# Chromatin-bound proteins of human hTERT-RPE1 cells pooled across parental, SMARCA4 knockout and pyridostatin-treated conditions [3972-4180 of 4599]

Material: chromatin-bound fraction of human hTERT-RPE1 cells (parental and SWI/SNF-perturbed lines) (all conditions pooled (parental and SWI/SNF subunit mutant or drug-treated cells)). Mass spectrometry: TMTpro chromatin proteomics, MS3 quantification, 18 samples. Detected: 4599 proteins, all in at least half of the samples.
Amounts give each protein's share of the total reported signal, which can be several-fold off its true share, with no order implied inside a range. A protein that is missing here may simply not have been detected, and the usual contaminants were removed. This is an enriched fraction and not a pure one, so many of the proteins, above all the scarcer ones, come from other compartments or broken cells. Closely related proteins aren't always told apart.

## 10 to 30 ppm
symbol	accession	annotated in
ABCF3	Q9NUQ8	
ACOT13	Q9NPJ3	cytoplasm and cytosol
ACVR1	Q04771	membrane
AK2	P54819	mitochondrion
AKR1B10	O60218	lysosome and secreted
ALDH1A3	P47895	cytoplasm
ALG9	Q9H6U8	endoplasmic reticulum
ANKFY1	Q9P2R3	cytoplasm and endosome membrane
ANKIB1	Q9P2G1	
ANKRD17	O75179	cytoplasm and nucleus
ANO6	Q4KMQ2	cell membrane
ARHGAP1	Q07960	cytoplasm
ARHGEF40	Q8TER5	cytoplasm
ARL15	Q9NXU5	
ARNT2	Q9HBZ2	nucleus
ATG16L1	Q676U5	cytoplasm and preautophagosomal structure membrane
ATP5F1E	P56381	mitochondrion
ATP6AP2	O75787	endoplasmic reticulum and lysosome
AZI2	Q9H6S1	cytoplasm
B3GNT9	Q6UX72	Golgi
BET1L	Q9NYM9	Golgi
BMPR1A	P36894	cell membrane and cell surface
CASP6	P55212	cytoplasm and nucleus
CBR3	O75828	cytoplasm
CCDC6	Q16204	cytoplasm and cytoskeleton
CDC6	Q99741	nucleus and cytoplasm
CDIPT	O14735	endoplasmic reticulum and cell membrane
CDK10	Q15131	cytoplasm and cytoskeleton
CDKAL1	Q5VV42	endoplasmic reticulum
CDV3	Q9UKY7	cytoplasm
CEP44	Q9C0F1	cytoplasm and cytoskeleton
CEP97	Q8IW35	cytoplasm and cytoskeleton
CFL2	Q9Y281	nucleus and cytoplasm
CHMP3	Q9Y3E7	cytoplasm and cytosol
CHMP5	Q9NZZ3	cytoplasm and cytosol
CHMP7	Q8WUX9	cytoplasm and nucleus
COPZ1	P61923	cytoplasm and Golgi
CSNK1D	P48730	cytoplasm and nucleus
CTBP2	P56545	nucleus and synapse
CYP1B1	Q16678	endoplasmic reticulum and microsome membrane
DAAM2	Q86T65	
DCAKD	Q8WVC6	
DCBLD2	Q96PD2	membrane
DDAH1	O94760	
DIP2C	Q9Y2E4	
DLGAP5	Q15398	nucleus and cytoplasm
DNAJB14	Q8TBM8	endoplasmic reticulum and nucleus
DNAJC16	Q9Y2G8	endoplasmic reticulum
DNMT3B	Q9UBC3	nucleus
DPM3	Q9P2X0	endoplasmic reticulum
DUSP12	Q9UNI6	nucleus and cytoplasm
DUT	P33316	nucleus and mitochondrion
EDC3	Q96F86	cytoplasm and p-body
EFL1	Q7Z2Z2	
EMC7	Q9NPA0	endoplasmic reticulum
ENO2	P09104	cytoplasm and cell membrane
EPS15	P42566	cytoplasm and cell membrane
ERGIC3	Q9Y282	endoplasmic reticulum and Golgi
ESCO2	Q56NI9	nucleus and chromosome
ESRRA	P11474	nucleus and cytoplasm
EVA1A	Q9H8M9	endoplasmic reticulum and lysosome
FAP	Q12884	cell surface and cell membrane
FIS1	Q9Y3D6	mitochondrion and peroxisome
FKBP10	Q96AY3	endoplasmic reticulum
FKRP	Q9H9S5	Golgi and secreted
FKTN	O75072	Golgi and cytoplasm
FNBP1L	Q5T0N5	cytoplasm and cytoskeleton
FZD2	Q14332	membrane and cell membrane
GGCX	P38435	endoplasmic reticulum
GNPAT	O15228	peroxisome
GTF2E1	P29083	nucleus
GTPBP8	Q8N3Z3	
HAUS3	Q68CZ6	cytoplasm and cytoskeleton
HLA-C	P10321	cell membrane and endoplasmic reticulum
HMGB2	P26583	nucleus and chromosome
HMMR	O75330	cell surface and cytoplasm
HPCAL1	P37235	membrane
HPS6	Q86YV9	microsome membrane and cytoplasm
HSPB8	Q9UJY1	cytoplasm and nucleus
IKZF5	Q9H5V7	nucleus
IL13RA1	P78552	membrane
INO80C	Q6PI98	nucleus
ITSN2	Q9NZM3	cytoplasm
IVD	P26440	mitochondrion
KHNYN	O15037	
KIAA0753	Q2KHM9	cytoplasm and cytoskeleton
KIF1C	O43896	cytoplasm and cytoskeleton
LPGAT1	Q92604	endoplasmic reticulum
LRP6	O75581	cell membrane and endoplasmic reticulum
LSM6	P62312	cytoplasm and nucleus
LZTS2	Q9BRK4	cytoplasm and cytoskeleton
MAP2K4	P45985	cytoplasm and nucleus
MARK3	P27448	cell membrane and cell projection
MBTPS1	Q14703	endoplasmic reticulum and Golgi
MDFIC	Q9P1T7	nucleus and nucleolus
MECOM	Q03112	nucleus and cytoplasm
MED4	Q9NPJ6	nucleus
MFN1	Q8IWA4	mitochondrion and cytoplasm
MGARP	Q8TDB4	mitochondrion
MICOS13	Q5XKP0	mitochondrion
MON2	Q7Z3U7	early endosome membrane
MPZL1	O95297	membrane
MRPL18	Q9H0U6	mitochondrion
MRPL52	Q86TS9	mitochondrion
MSMO1	Q15800	endoplasmic reticulum
MTHFSD	Q2M296	
MUL1	Q969V5	mitochondrion and peroxisome
MZT2B	Q6NZ67	cytoplasm and cytoskeleton
NAA20	P61599	cytoplasm and nucleus
NASP	P49321	cytoplasm and nucleus
NDFIP1	Q9BT67	endosome membrane and Golgi
NDST1	P52848	Golgi
NELFE	P18615	nucleus and chromosome
NEMP1	O14524	nucleus
NFX1	Q12986	nucleus
NIN	Q8N4C6	cytoplasm and cytoskeleton
NOB1	Q9ULX3	nucleus
NR2F2	P24468	nucleus
NUF2	Q9BZD4	nucleus and chromosome
OARD1	Q9Y530	nucleus and nucleoplasm
OSMR	Q99650	membrane
P3H3	Q8IVL6	endoplasmic reticulum
PARD3B	Q8TEW8	endomembrane system and cell junction
PARP14	Q460N5	nucleus and cytoplasm
PCDHGA11	Q9Y5H2	cell membrane
PCDHGC3	Q9UN70	cell membrane
PCGF6	Q9BYE7	nucleus
PDE6D	O43924	cytoplasm and cytosol
PDXDC1	Q6P996	
PDZD8	Q8NEN9	endoplasmic reticulum
PEA15	Q15121	cytoplasm
PHF23	Q9BUL5	nucleus and cytoplasm
PHF8	Q9UPP1	nucleus and nucleolus
PIK3R2	O00459	
PLCG1	P19174	cell projection and lamellipodium
PLEKHB2	Q96CS7	recycling endosome membrane
PLPBP	O94903	
POLG	P54098	mitochondrion
POLM	Q9NP87	nucleus
POMGNT1	Q8WZA1	Golgi
POP7	O75817	nucleus and nucleolus
PPP1CA	P62136	cytoplasm and nucleus
PREP	P48147	cytoplasm
PRPF40B	Q6NWY9	nucleus
PRRX2	Q99811	nucleus
PSMD5	Q16401	
PTDSS2	Q9BVG9	endoplasmic reticulum
PTPN12	Q05209	cytoplasm and cell junction
PXK	Q7Z7A4	cytoplasm and cell membrane
RAB29	O14966	cell membrane and cytoplasm
RAB4A	P20338	membrane and cytoplasm
RAB8B	Q92930	cell membrane and cytoplasmic vesicle
RARA	P10276	nucleus and cytoplasm
RECQL5	O94762	nucleus and nucleoplasm
RIPK1	Q13546	cytoplasm and cell membrane
RNASEH2B	Q5TBB1	nucleus
ROCK1	Q13464	cytoplasm and cytoskeleton
RSBN1	Q5VWQ0	nucleus
RSRC2	Q7L4I2	
SAMD1	Q6SPF0	nucleus and chromosome
SANBR	Q6NSI8	
SDF4	Q9BRK5	Golgi and cytoplasm
SEPTIN8	Q92599	cytoplasm and cytoskeleton
SERPINE2	P07093	secreted and extracellular space
SFMBT1	Q9UHJ3	nucleus
SFXN5	Q8TD22	mitochondrion
SHCBP1	Q8NEM2	midbody and cytoplasm
SIRPA	P78324	membrane
SLC25A30	Q5SVS4	mitochondrion
SLC39A14	Q15043	cell membrane and apical cell membrane
SNX1	Q13596	endosome membrane and Golgi
SNX2	O60749	early endosome membrane and cell projection
SNX8	Q9Y5X2	early endosome membrane
SSX2IP	Q9Y2D8	cell junction and adherens junction
STAM	Q92783	cytoplasm and early endosome membrane
STAM2	O75886	cytoplasm and early endosome membrane
STAMBP	O95630	nucleus and membrane
STEAP2	Q8NFT2	endosome membrane and cell membrane
STK25	O00506	cytoplasm and Golgi
STRN	O43815	cytoplasm and membrane
STX12	Q86Y82	endosome membrane and Golgi
STX8	Q9UNK0	membrane
SUPT4H1	P63272	nucleus
TAF11	Q15544	nucleus
TAF12	Q16514	nucleus
TCF7L2	Q9NQB0	nucleus and pml body
TENM3	Q9P273	cell membrane and cell projection
TEP1	Q99973	nucleus and chromosome
TGFBI	Q15582	secreted and extracellular space
TMEM35A	Q53FP2	peroxisome and cytoplasmic vesicle
TOM1L1	O75674	Golgi and endosome membrane
TRAIP	Q9BWF2	nucleus and nucleoplasm
TRMU	O75648	mitochondrion
TWNK	Q96RR1	mitochondrion
TXLNG	Q9NUQ3	nucleus and cytoplasm
UBL3	O95164	cell membrane
UFSP2	Q9NUQ7	endoplasmic reticulum and cytoplasm
UGGT2	Q9NYU1	endoplasmic reticulum
USP24	Q9UPU5	
UTP23	Q9BRU9	nucleus and nucleolus
VMA12	Q8N511	cytoplasmic vesicle and copi-coated vesicle membrane
VPS25	Q9BRG1	cytoplasm and endosome membrane
WASHC5	Q12768	cytoplasm and cytosol
WDR13	Q9H1Z4	nucleus
ZCRB1	Q8TBF4	nucleus and nucleoplasm
ZNF184	Q99676	nucleus
ZNF367	Q7RTV3	nucleus
ZNF585B	Q52M93	nucleus
ZNF598	Q86UK7	cytoplasm and cytosol